Rattus norvegicus Psmb3 (Proteasome subunit beta type-3)

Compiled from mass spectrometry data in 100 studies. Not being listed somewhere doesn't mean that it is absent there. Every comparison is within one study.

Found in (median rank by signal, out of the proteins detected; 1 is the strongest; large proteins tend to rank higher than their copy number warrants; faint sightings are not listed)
* cultured neuronal cells; #250 of 6300 (1 study)
* thymus; #290 of 3800 (1 study)
* ovary; #330 of 2400 (1 study)
* oligodendrocyte precursor cells; #420 of 3400 (1 study)
* spermatids; #500 of 4200 (1 study)
* spermatocytes; #550 of 4300 (1 study)
* Sertoli cells; #590 of 4400 (1 study)
* saliva; #180 of 360 (1 study)
* prostate; #610 of 3900 (1 study)
* NR8383 cells; #600 of 3700 (2 studies, 480 to 720)
* lung; #710 of 5100 (3 studies, 670 to 1200)
* INS-1E cells; #840 of 6300 (2 studies, 500 to 1200)
* PC12 cells; #630 of 3600 (3 studies, 310 to 680)
* INS-1 832/13 cells; #650 of 3200 (1 study)
* astrocytes; #590 of 2200 (2 studies, 380 to 800)
* cerebral cortex; #800 of 3900 (1 study)
* right atrium; #960 of 5700 (1 study)
* left atrium; #960 of 5600 (1 study)
* left ventricle; #980 of 5400 (1 study)
* right ventricle; #990 of 5300 (1 study)
* C6 cells; #460 of 1100 (2 studies, 370 to 540)
* testis; #780 of 3000 (4 studies, 570 to 920)
* submandibular gland; #990 of 4700 (1 study)
* spinal cord; #1100 of 5500 (4 studies, 830 to 4300)
* cochlea; #700 of 2000 (1 study)
* heart left ventricle; #900 of 3300 (4 studies, 720 to 1300)
* bone marrow mesenchymal stromal cells; #1300 of 7300 (1 study)
* NR8383 macrophages; #580 of 1300 (1 study)
* primary hepatocytes; #740 of 2200 (1 study)
* glomerulus; #1300 of 6200 (1 study)
* cardiomyocytes; #1000 of 3500 (4 studies, 480 to 1200)
* liver; #970 of 3000 (14 studies, middle half 900 to 1100)
* RCS cells; #1000 of 3400 (1 study)
* spleen; #920 of 2600 (1 study)
* kidney tubules; #1400 of 5900 (1 study)
* cerebellum molecular layer; #1300 of 5100 (1 study)
* bronchoalveolar lavage fluid; #630 of 1100 (1 study)
* skeletal muscle; #970 of 2600 (2 studies, 840 to 1100)
* heart; #1100 of 3100 (12 studies, middle half 820 to 1400)
* atrial cardiomyocytes; #1300 of 4400 (1 study)
* heart ventricle; #890 of 2100 (1 study)
* hippocampus; #1300 of 4600 (8 studies, middle half 1100 to 1700)
* neocortex; #1200 of 3300 (1 study)
* blood; #750 of 1400 (1 study)
* kidney; #1300 of 4000 (6 studies, 1100 to 1800)
* frontal cortex; #1600 of 5800 (2 studies, 890 to 2300)
* colon; #930 of 1800 (1 study)
* brain; #1200 of 3200 (9 studies, middle half 1200 to 1400)
* cardiomyocyte-neuron co-culture; #1100 of 2500 (1 study)
* cardiac fibroblasts; #1200 of 2800 (1 study)
* nucleus accumbens; #1700 of 5900 (2 studies, 1000 to 2500)
* neurointermediate lobe of pituitary; #2000 of 7400 (2 studies, 1600 to 2300)
* medial amygdala; #1700 of 4500 (1 study)
* cerebellar white matter; #1900 of 4900 (1 study)
* spinal dorsal horn; #1200 of 1700 (1 study)
* medial prefrontal cortex; #2200 of 4500 (1 study)
* INS-1 cells; #2300 of 5000 (1 study)
* trigeminal ganglion; #2400 of 4800 (1 study)
* R28 cells; #2300 of 4200 (1 study)
* lateral septum; #2600 of 3800 (1 study)
* primitive heart tube; #4900 of 7100 (1 study)
* heart primordium; #5000 of 7200 (1 study)

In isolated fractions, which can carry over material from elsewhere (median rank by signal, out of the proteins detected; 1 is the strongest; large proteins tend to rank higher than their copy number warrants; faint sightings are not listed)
* liver, microsomes; #100 of 5400 (1 study)
* cultured neuronal cells, culture medium; #100 of 2900 (1 study)
* brain, synaptic vesicles; #170 of 3200 (1 study)
* INS-1E cells, cytoplasm; #320 of 6800 (1 study)
* neonatal ventricular myocytes, culture medium; #170 of 620 (1 study)
* PC12 cells, culture medium; #460 of 1900 (1 study)
* frontal cortex, synaptosomes; #1100 of 6700 (1 study)
* L6 myoblasts, membranes; #1400 of 6200 (1 study)
* INS-1E cells, membranes; #2000 of 9300 (1 study)

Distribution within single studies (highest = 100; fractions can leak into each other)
* testis 100, lung 63, brain 57, skeletal muscle 44, down to heart 21
* fractions of INS-1E cells: cytoplasm 100, whole 45, membranes 9, nucleus 3

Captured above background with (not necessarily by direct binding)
* RFP-Trap pull-downs from neonatal rat ventricular myocytes | PDE3A1-mCherry pull-down vs mCherry alone | 23-fold (n=3)

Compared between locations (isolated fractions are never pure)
* Rattus norvegicus INS-1E cells | cytoplasm vs total lysate | 1.7-fold higher (n=3)
* Rattus norvegicus INS-1E cells | membrane fraction vs total lysate | 6.3-fold lower (n=3)
* Rattus norvegicus INS-1E cells | nucleus vs total lysate | 14-fold lower (n=3)
* Rattus norvegicus | skeletal muscle vs liver, both fresh frozen | 2.2-fold lower (n=4)
* Rattus norvegicus | skeletal muscle vs heart | 2.4-fold higher (n=8, technical repeats)
* Rattus norvegicus | testis vs liver | 1.9-fold higher (n=3)